**Danio rerio nat8 (Probable N-acetyltransferase camello)**

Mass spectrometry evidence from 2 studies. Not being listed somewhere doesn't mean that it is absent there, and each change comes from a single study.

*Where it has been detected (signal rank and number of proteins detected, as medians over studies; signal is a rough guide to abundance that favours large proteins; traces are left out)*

- PAC2 cells  #2700 of 6400 (1 study)
- atrium  #3200 of 5300 (1 study)
- ventricle  #3500 of 5000 (1 study)

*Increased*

- zebrafish PAC2 embryonic cell line cultured cells; day 28 (late stationary phase) vs day 4 (early exponential phase): 1.8-fold (n=3)
- zebrafish PAC2 embryonic cell line cultured cells; day 18 (early stationary phase) vs day 7 (mid-exponential phase): 1.7-fold (n=3)